== Homo sapiens Protein lin-9 homolog (LIN9) ==

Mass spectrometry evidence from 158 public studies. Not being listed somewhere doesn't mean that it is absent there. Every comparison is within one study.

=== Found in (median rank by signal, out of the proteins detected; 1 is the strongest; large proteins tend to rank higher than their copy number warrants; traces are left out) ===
OV81.2 cells  no. 1700 of 7200 (1 study)
OV231 cells  no. 2100 of 7200 (1 study)
ovarian tumor  no. 2600 of 7300 (1 study)
germinal vesicle oocytes  no. 2500 of 6000 (1 study)
2-cell embryo  no. 2700 of 6100 (1 study)
NCI-H660 cells  no. 3300 of 9500 (1 study)
D283 Med cells  no. 3800 of 9600 (1 study)
1321N1 cells  no. 4100 of 11000 (1 study)
OCI-Ly1 cells  no. 3500 of 7900 (1 study)
HFFF-TERT fibroblasts  no. 3100 of 5700 (1 study)
KBM-7 cells  no. 3600 of 7500 (1 study)
OVCAR-3 cells  no. 4000 of 8700 (2 studies, 2000 to 6000)
RKO cells  no. 3500 of 6500 (2 studies, 2900 to 4000)
LM2 cells  no. 3700 of 7400 (1 study)
MDA-MB-468 cells  no. 4500 of 11000 (1 study)
HFFF-TERT fibroblasts (Homo sapiens with Vaccinia virus)  no. 3400 of 5800 (1 study)
LNCaP cells  no. 4300 of 8800 (1 study)
NALM-6 cells  no. 4200 of 8100 (1 study)
Jurkat cells  no. 4100 of 7600 (6 studies, 2900 to 5000)
HEK293T cells  no. 4100 of 7600 (13 studies, middle half 3500 to 4700)
HEK293 cells  no. 4300 of 7700 (15 studies, middle half 3900 to 4800)
LS180 cells  no. 5100 of 11000 (1 study)
PC-3 cells  no. 4300 of 7700 (2 studies, 4200 to 4300)
AML cells  no. 3700 of 5700 (1 study)
T-REx-293 cells  no. 4700 of 8900 (1 study)
HEK293 Flp-In cells  no. 4600 of 8400 (1 study)
KYSE-270 cells  no. 4600 of 8300 (1 study)
MM.1S cells  no. 4400 of 7600 (2 studies, 4100 to 4700)
HCT116 cells  no. 4100 of 6700 (5 studies, 3800 to 5500)
TIG-3 cells  no. 4100 of 6700 (1 study)
K029A cells  no. 4000 of 6300 (1 study)
telencephalic organoids  no. 3900 of 5900 (1 study)
HT-29 cells  no. 4900 of 9100 (3 studies, 3700 to 6000)
prostate cancer cells  no. 5100 of 9600 (1 study)
MIA PaCa-2 cells  no. 4300 of 7000 (3 studies, 4100 to 6000)
induced pluripotent stem cells  no. 4800 of 8000 (3 studies, 4500 to 5800)
A549-ACE2 cells (Homo sapiens with Severe acute respiratory syndrome coronavirus 2)  no. 4300 of 6300 (1 study)
U2OS cells  no. 4600 of 7400 (7 studies, 3300 to 5800)
Ramos cells  no. 4400 of 6800 (1 study)
T-ALL cells  no. 4700 of 7500 (1 study)
A549-ACE2 cells  no. 4300 of 6300 (1 study)
A549 cells  no. 5000 of 8600 (4 studies, 3100 to 6100)
SEM cells  no. 4900 of 8100 (1 study)
SW480 cells  no. 4800 of 7900 (1 study)
COR-L24 cells  no. 5000 of 8500 (1 study)
HT-1080 cells  no. 5000 of 8500 (2 studies, 5000 to 5100)
K562 cells  no. 4700 of 7400 (8 studies, middle half 3900 to 4900)
HMC3 cells  no. 4900 of 8200 (1 study)
A375 cells  no. 5200 of 9000 (1 study)
MD55A3 cells  no. 4800 of 7700 (1 study)
SK-MEL-2 cells  no. 4500 of 6600 (1 study)
SH-SY5Y cells  no. 5200 of 8900 (6 studies, 4100 to 5600)
A549 cells (Homo sapiens with Influenza A virus)  no. 5200 of 8800 (2 studies, 5100 to 5400)
iPSC-derived macrophages  no. 5400 of 9100 (1 study)
THP-1 cells  no. 4800 of 7100 (1 study)
SW620 cells  no. 5000 of 7900 (1 study)
Huh7 cells  no. 5600 of 9800 (3 studies, 4700 to 5700)
BLM cells  no. 5000 of 7700 (1 study)
HaCaT cells  no. 5200 of 8100 (2 studies, 4300 to 6000)
SU.86.86 cells  no. 5100 of 7900 (1 study)
HAP1 cells  no. 4900 of 7200 (3 studies, 4300 to 5900)
PANC-1 cells  no. 5100 of 7800 (1 study)
CD34+ hematopoietic stem/progenitor cells  no. 4900 of 7000 (1 study)
Flp-In 293 cells  no. 5100 of 7700 (1 study)
MCF7 cells  no. 5300 of 8100 (2 studies, 5100 to 5600)
cancer cell lines  no. 5100 of 7300 (1 study)
mobilized peripheral blood CD34+ cells  no. 5400 of 8300 (1 study)
TT cells  no. 5400 of 8100 (1 study)
Flp-In T-REx 293 cells  no. 5500 of 8300 (1 study)
trophectoderm-like cells  no. 5600 of 8600 (1 study)
LPS141 cells  no. 5500 of 8200 (1 study)
293T cells  no. 5300 of 7600 (1 study)
MDA-MB-231 cells  no. 5900 of 9500 (2 studies, 5800 to 6000)
293T cells (Homo sapiens with Severe acute respiratory syndrome coronavirus 2)  no. 5300 of 7600 (1 study)
PSN1 cells  no. 5800 of 8900 (1 study)
cultured cancer cells  no. 5600 of 8300 (1 study)
OPM-2 cells  no. 5600 of 8100 (1 study)
SK-MEL-147 cells  no. 5500 of 8000 (1 study)
A431 cells  no. 5500 of 7900 (1 study)
NCI-H1975 cells  no. 5500 of 7900 (1 study)
NCI-H929 cells  no. 5900 of 8500 (1 study)
lymphoma cell lines  no. 6100 of 9100 (1 study)
Merkel cell carcinoma xenograft tumor (Homo sapiens with Mus musculus)  no. 6700 of 11000 (1 study)
SK-MEL-28 cells  no. 7100 of 11000 (1 study)
iPSC-derived cardiomyocytes  no. 7600 of 11000 (1 study)

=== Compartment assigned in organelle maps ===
nucleus  NCI-H1568 cells, NCI-H1975 cells, NCI-H2009 cells, HEK293 cells
nucleosol  HCC827 cells, MCF7 cells, NCI-H322 cells

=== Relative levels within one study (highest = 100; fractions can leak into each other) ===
HEK293T cells 100, Jurkat cells 74, SK-N-AS cells 58, CAL-33 cells 48
HEK293T cells 100, U2OS cells 63, RPE1 cells 52, HCT116 cells 48
fractions of neural stem cells: nucleus 100, whole 33, cytosol 25
fractions of HEK293T cells: REEP5-positive ER membrane vesicles 100, microsomes 18, whole 12

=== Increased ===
embryoid bodies vs iPSCs [embryoid bodies differentiated from human hi12 iPSCs vs human hi12 induced pluripotent stem cells]: 1.3x (n=3)
heat shock vs control [crude chromatin fraction of human HEK293 cells]: 3.6x (n=3)
heat shock followed by recovery vs control [crude chromatin fraction of human HEK293 cells]: 2.6x (n=3)
chronic heat stress 39 °C for 1 day vs 37 °C, wild type [human HEK293T cells]: 2.1x (n=3)
chronic heat stress 39 °C for 1 day vs 37 °C, Hsp90α knockout [human HEK293T cells]: 1.8x (n=3)
chronic heat stress 39 °C for 4 days vs 37 °C, Hsp90α knockout [human HEK293T cells]: 1.9x (n=3)
MLN4924 vs DMSO in complete medium [human HEK293T cells]: 1.7x (n=4)
day 6 vs day 0 of neuronal differentiation [H9 human embryonic stem cells differentiating into induced neurons by NGN2 induction]: 1.4x (n=2)
day 12 vs day 0 of neuronal differentiation [H9 human embryonic stem cells differentiating into induced neurons by NGN2 induction]: 1.3x (n=2)
day 3 of neuronal differentiation vs undifferentiated iPSCs [human KOLF2.1J iPSCs differentiated into neurons in culture]: 1.5x (n=5)
5 uM brequinar (7 days) vs DMSO [human PaTu-8902 pancreatic cancer cells]: 1.3x (n=3)

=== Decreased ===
6 Gy irradiation (48 h) vs untreated, in PBRM1 knockout cells [human 1BR3-hTERT immortalized fibroblasts]: 2x (n=2)
orthochromatic stage vs polychromatophilic stage [FACS-sorted erythroid cells from in vitro differentiation of human CD34+ hematopoietic stem and progenitor cells]: 2.2x (n=4)
PHD2 and GSTP1 double knockout vs control [human HT29 colorectal cancer cells]: 1.6x (n=3)
replicative senescent vs proliferative [NP-40-insoluble fraction of human IMR90 lung fibroblasts]: 2.8x (n=4)
Inflachromene (5 days) vs untreated [proliferative early-passage human IMR90 lung fibroblasts]: 4.1x (n=3)
serum starvation (0.01% FBS, 1 day) vs complete medium [proliferative early-passage human IMR90 lung fibroblasts]: 2.1x (n=3)
replicative senescence vs proliferative cells [human IMR90 lung fibroblasts]: 1.7x (n=4)
Ngn2-induced neurons (18 days) vs hiPSCs [human hiPSC-derived Ngn2-induced neurons vs human hiPSCs]: 3.8x (n=2)
day 7 of neuronal induction vs undifferentiated iPSCs [human iPSC-derived cells carrying doxycycline-inducible NGN2, cultured feeder-free]: 2.6x (n=3)
day 7 of neuronal differentiation vs undifferentiated iPSCs [human KOLF2.1J iPSCs differentiated into neurons in culture]: 2.3x (n=5)
day 10 of neuronal differentiation vs undifferentiated iPSCs [human KOLF2.1J iPSCs differentiated into neurons in culture]: 2.4x (n=5)
day 14 of neuronal differentiation vs undifferentiated iPSCs [human KOLF2.1J iPSCs differentiated into neurons in culture]: 2.4x (n=5)
day 21 of neuronal differentiation vs undifferentiated iPSCs [human KOLF2.1J iPSCs differentiated into neurons in culture]: 2.6x (n=5)
day 28 of neuronal differentiation vs undifferentiated iPSCs [human KOLF2.1J iPSCs differentiated into neurons in culture]: 2.4x (n=5)
LNCaP prostate cancer cells vs benign RWPE-1 cells, both in MEM [human LNCaP prostate cancer cells vs human RWPE-1 benign prostate epithelial cells]: 1.7x (n=3)
palbociclib (7 days) vs DMSO, in serum-containing medium [human MDA-MB-231 breast cancer cells]: 1.6x (n=2)
palbociclib (7 days) vs DMSO, serum-free medium for the last 24 h [human MDA-MB-231 breast cancer cells]: 1.6x (n=3)
doxycycline-induced CTTN knockdown vs uninduced [Mel-167 circulating melanoma tumor cell line with doxycycline-inducible CTTN shRNA]: 2.2x (n=3)
RMC-7977 (168 h) vs DMSO [human PANC-1 pancreatic cancer cells]: 1.8x (n=3)
compound T (48 h) vs DMSO [human PC3 cells]: 1.7x (n=3)
differentiation for 10 days vs undifferentiated, wild type [human SH-SY5Y neuroblastoma cells]: 2.8x (n=3)
temozolomide for 3 days vs untreated [human U251 glioblastoma cells under continuous temozolomide treatment]: 1.7x (n=5)
Nutlin-3a (24 h) vs DMSO, in parental cells [human U2OS osteosarcoma cells]: 2.1x (n=10)
Nutlin-3a (24 h) vs DMSO, in RFX7 knock-out cells [human U2OS osteosarcoma cells]: 2.3x (n=10)

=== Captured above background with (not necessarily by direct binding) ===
BirA*-TLK2 pull-down vs BirA* alone [streptavidin pull-downs of biotinylated proteins from human AD-293 cells transiently expressing BirA* fusions, grown with biotin]: 6.1x (n=9)
PLK1-3HA pull-down vs control pull-down [anti-HA pull-downs from human cultured cells arrested in mitosis with nocodazole and treated with BI-2536]: 7.7x (n=6)
BirA*-FTO pull-down vs NLS-BirA* [streptavidin BioID pull-downs from human HEK293 T-REx Flp-In cells]: 2.7x (n=4)
IQGAP3 promoter region 2 DNA pull-down vs control pull-down [biotinylated DNA pull-downs from nuclear extracts of human glioblastoma stem cells]: 9.5x (n=2)
anti-IGF2BP3 pull-down vs control IgG, DMSO vehicle [anti-IGF2BP3 or control IgG immunoprecipitates from human HCT116 cells]: quantified only in IGF2BP3 DMSO (n=3)
anti-IGF2BP3 pull-down vs control IgG, tunicamycin [anti-IGF2BP3 or control IgG immunoprecipitates from human HCT116 cells]: quantified only in IGF2BP3 tunicamycin (n=3)
anti-IGF2BP3 pull-down with RNase wash vs control IgG, DMSO vehicle [anti-IGF2BP3 or control IgG immunoprecipitates from human HCT116 cells]: quantified only in IGF2BP3 DMSO RNase (n=3)
EYA4-APEX vs cytosolic APEX [APEX proximity-labelling streptavidin pull-downs from human HEK293 cells expressing mu-opioid receptor]: 6.9x (n=3)
BirA*Flag-tLT330 pull-down vs BirA*Flag alone [streptavidin pull-downs from human HEK293 cells]: 3.3x (n=3)
tLT330-BirA*Flag pull-down vs BirA*Flag alone [streptavidin pull-downs from human HEK293 cells]: 3.3x (n=3)
N-terminal BirA-PAX3-FOXO1 proximity labelling vs BirA alone [streptavidin pull-downs of biotinylated proteins from human HEK293T cells]: 6.1x (n=4)
C-terminal BirA-PAX3-FOXO1 proximity labelling vs BirA alone [streptavidin pull-downs of biotinylated proteins from human HEK293T cells]: 5.5x (n=4)
MAFG miniTurbo pull-down (DMSO) vs NLS-miniTurbo control [streptavidin pull-downs of biotinylated proteins from human HEK293T cells expressing miniTurbo fusions]: quantified only in MAFG DMSO (n=2)
ZNF746 miniTurbo pull-down (DMSO) vs NLS-miniTurbo control [streptavidin pull-downs of biotinylated proteins from human HEK293T cells expressing miniTurbo fusions]: quantified only in ZNF746 DMSO (n=3)
Flag-YTHDC1 pull-down vs empty vector pull-down [anti-FLAG pull-downs from human HEK293T cells]: 7.9x (n=3)
C/EBPα p42-BirA vs BirA alone [neutravidin pull-downs of biotinylated proteins from human NB4 cells expressing BirA ligase]: 9x (n=8)
C/EBPα p30-BirA vs BirA alone [neutravidin pull-downs of biotinylated proteins from human NB4 cells expressing BirA ligase]: 5.8x (n=4)

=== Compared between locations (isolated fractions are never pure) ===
nucleus vs cytosol, resting cells [Homo sapiens CD4+ T cells]: 1.8x higher (n=3)
HT-29 cells vs iPSCs [Homo sapiens]: 1.7x higher (n=3)
nucleus vs whole cell input [human neural stem cells]: 3x higher (n=4)
nucleus vs cytosol [human neural stem cells]: 3.9x higher (n=4)

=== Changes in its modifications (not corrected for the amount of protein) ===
K99 acetylation (Q5TKA1): MS-275 (3 µM, 24 h) vs untreated [human HAP1 cells]: 1.4x higher (n=3)
S309 phosphorylation (Q5TKA1): 10% serum (10 min) vs untreated [human BT-474 cells]: 2.8x higher (n=4)
S309 phosphorylation (Q5TKA1): 10% serum (10 min) vs untreated [human cardiac myocytes (HCM) in culture]: 4x higher (n=4)
S309 phosphorylation (Q5TKA1): 10% serum (10 min) vs untreated [human DLD-1 cells]: 3.2x higher (n=4)
S309 phosphorylation (Q5TKA1): 10% serum (10 min) vs untreated [human HaCaT cells]: 3.8x higher (n=4)
S309 phosphorylation (Q5TKA1): 10% serum (10 min) vs untreated [human HepG2 cells]: 1.7x higher (n=4)
S309 phosphorylation (Q5TKA1): 10% serum (10 min) vs untreated [human MIA PaCa-2 cells]: 1.8x higher (n=4)
S309 phosphorylation (Q5TKA1): 10% serum (10 min) vs untreated [human ML-1 cells]: 4.2x higher (n=4)
S309 phosphorylation (Q5TKA1): vvDD-IL2 vaccinia virus infection vs mock [human PANC-1 pancreatic carcinoma cells]: 1.8x higher (n=4)
S309 phosphorylation (Q5TKA1): okadaic acid vs untreated [human retinal pigment epithelial cells]: 1.6x higher (n=3)
S309 phosphorylation (Q5TKA1): SCF (8 min) vs untreated [human skin-derived mast cells cultured from skin]: quantified only in SCF 8 min (n=3)
S321 phosphorylation (Q5TKA1): 10% serum (10 min) vs untreated [human HaCaT cells]: 6.3x lower (n=4)
S65 phosphorylation (Q5TKA1): 30 min anti-IgM stimulation vs unstimulated, both with DMSO solvent [human BL-2 Burkitt lymphoma cells]: 2.4x higher (n=2)
S65 phosphorylation (Q5TKA1): 10% serum (10 min) vs untreated [human BT-474 cells]: 4.9x higher (n=4)
S65 phosphorylation (Q5TKA1): 10% serum (10 min) vs untreated [human cardiac myocytes (HCM) in culture]: 2.8x higher (n=4)
S65 phosphorylation (Q5TKA1): bFGF (50 ng/ml, 5 min) vs PBS, both with DMSO pretreatment [human D425 medulloblastoma cells]: 1.9x higher (n=3)
S65 phosphorylation (Q5TKA1): bFGF (50 ng/ml, 5 min) vs PBS, both with Prostetin pretreatment [human D425 medulloblastoma cells]: 1.9x higher (n=3)
S65 phosphorylation (Q5TKA1): 10% serum (10 min) vs untreated [human DLD-1 cells]: 8.6x higher (n=4)
S65 phosphorylation (Q5TKA1): MRTX1257 (24 h) vs DMSO [human NCI-H358 lung cancer cells]: 2.2x lower (n=4)
S65 phosphorylation (Q5TKA1): 10% serum (10 min) vs untreated [human HaCaT cells]: 97x higher (n=4)
S65 phosphorylation (Q5TKA1): 10% serum (10 min) vs untreated [human HepG2 cells]: 5.1x higher (n=4)
S65 phosphorylation (Q5TKA1): 10% serum (10 min) vs untreated [human MIA PaCa-2 cells]: 2.4x higher (n=4)
S65 phosphorylation (Q5TKA1): 10% serum (10 min) vs untreated [human ML-1 cells]: 3.2x higher (n=4)
S65 phosphorylation (Q5TKA1): vvDD-IL2 vaccinia virus infection vs mock [human PANC-1 pancreatic carcinoma cells]: 1.5x higher (n=4)
S65 phosphorylation (Q5TKA1): DYRK1A(WT)-SFB overexpression vs parental [human RPE-1 retinal pigment epithelial cells]: 2x lower (n=4)
S65 phosphorylation (Q5TKA1): kinase-dead DYRK1A(K188R)-SFB vs wild-type DYRK1A-SFB overexpression [human RPE-1 retinal pigment epithelial cells]: 2x higher (n=4)
S65 phosphorylation (Q5TKA1): LB-100 (4 µM, 12 h) vs untreated [human SW-480 colorectal adenocarcinoma cells]: 1.5x higher (n=4)
S65 phosphorylation (Q5TKA1): trametinib (1 µM, 2 h) vs DMSO [human WM239a melanoma cells stably expressing BRAF V600E]: 7.9x lower (n=4)
S65 phosphorylation (Q5TKA1): 100 nM trametinib (2 h) vs DMSO [human WM239a melanoma cells stably transfected with empty vector]: 8.6x lower (n=4)
S76 phosphorylation (Q5TKA1): vvDD-IL2 vaccinia virus infection vs mock [human PANC-1 pancreatic carcinoma cells]: 1.4x lower (n=4)
T297 phosphorylation (Q5TKA1): 30 min anti-IgM stimulation vs unstimulated, both with DMSO solvent [human BL-2 Burkitt lymphoma cells]: 1.3x lower (n=2)
T297 phosphorylation (Q5TKA1): 10% serum (10 min) vs untreated [human ML-1 cells]: 1.9x higher (n=4)
T91 phosphorylation (Q5TKA1): DYRK1B-SFB overexpression (doxycycline, 36 h) vs DYRK1B control line [human RPE1 epithelial cells]: 1.4x lower (n=2)
T96 phosphorylation (Q5TKA1): 30 min anti-IgM stimulation vs unstimulated, both with DMSO solvent [human BL-2 Burkitt lymphoma cells]: 1.5x lower (n=2)
T96 phosphorylation (Q5TKA1): MRTX1257 (24 h) vs DMSO [human NCI-H358 lung cancer cells]: 1.9x lower (n=4)
T96 phosphorylation (Q5TKA1): copanlisib plus subasumstat (24 h) vs vehicle control (24 h) [human pancreatic ductal adenocarcinoma cells]: 1.9x lower (n=3)
T96 phosphorylation (Q5TKA1): DYRK1A(WT)-SFB overexpression vs parental [human RPE-1 retinal pigment epithelial cells]: 3.8x lower (n=4)
T96 phosphorylation (Q5TKA1): kinase-dead DYRK1A(K188R)-SFB vs wild-type DYRK1A-SFB overexpression [human RPE-1 retinal pigment epithelial cells]: 3.5x higher (n=4)
Y376 phosphotyrosine (Q5TKA1): ETC-159 (56 h) vs vehicle [orthotopic xenograft tumours of human HPAF-II pancreatic cancer cells in NSG mice]: quantified only in vehicle (n=5)